== BUD23 18S rRNA (guanine(1575)-N(7))-methyltransferase in Saccharomyces cerevisiae ==

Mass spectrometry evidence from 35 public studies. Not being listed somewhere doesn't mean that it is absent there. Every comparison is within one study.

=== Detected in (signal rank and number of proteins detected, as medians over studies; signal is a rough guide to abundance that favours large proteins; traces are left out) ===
  cultured cells | rank 1900 of 3800 (30 studies, middle half 1600 to 2200)

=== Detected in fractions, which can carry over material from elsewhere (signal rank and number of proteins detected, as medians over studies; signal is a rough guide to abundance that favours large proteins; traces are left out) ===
  cultured cells, 78,000 g pellet | rank 380 of 2800 (1 study)
  cultured cells, nucleus | rank 680 of 3300 (1 study)

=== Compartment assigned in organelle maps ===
  nucleus | yeast cells

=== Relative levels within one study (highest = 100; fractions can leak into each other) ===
  fractions of cultured cells: 78,000 g pellet 100, cytosol 44, 24,000 g pellet 31, 1,000 g pellet 13, down to 6,000 g pellet 8

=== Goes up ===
  chromatin fraction of alpha-factor G1-arrested Saccharomyces cerevisiae cells; Zeocin vs untreated, in wild-type cells: 1.4× (n=3)
  Saccharomyces cerevisiae cells; 30 min recovery vs YPE growth, wild type: 1.8× (n=3)
  Saccharomyces cerevisiae cells; 2 h recovery vs YPE growth, wild type: 2.3× (n=3)

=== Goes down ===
  wild-type Saccharomyces cerevisiae cells grown in SCD medium; tunicamycin (4 h) vs untreated: 2.9× (n=4)
  wild-type Saccharomyces cerevisiae cells grown in SCD medium; tunicamycin (4 h) vs untreated, in rpn4 deletion cells: 2.3× (n=4)
  soluble fraction of Saccharomyces cerevisiae cultures; 42 °C for 30 min vs 25 °C: 2.8× (n=6)
  soluble fraction of Saccharomyces cerevisiae cultures; 46 °C for 10 min vs 25 °C: quantified only in 25 °C (n=3)
  Saccharomyces cerevisiae cells; 42 °C for 60 min vs 25 °C, Hsf1-depleted Msn2/4-deleted cells: quantified only in Mutant soluble 25C (n=3)
  whole-cell homogenate of Saccharomyces cerevisiae (strain SSY122) cells grown in SCD medium; 2 ug/ml tunicamycin (3 h) vs untreated: 2.1× (n=3)
  Saccharomyces cerevisiae cells; ethanol vs glucose as carbon source, wild type: 1.7× (n=4)

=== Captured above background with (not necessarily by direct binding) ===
  FTP affinity purifications from Saccharomyces cerevisiae cells; wild-type uS5-FTP pull-down vs FTP alone: quantified only in uS5 wild type (n=4)
  anti-FLAG pull-downs from Saccharomyces cerevisiae cells; FLAG-tagged Jlp2 pull-down vs HA-tagged Jlp2 control: 5.2× (n=4)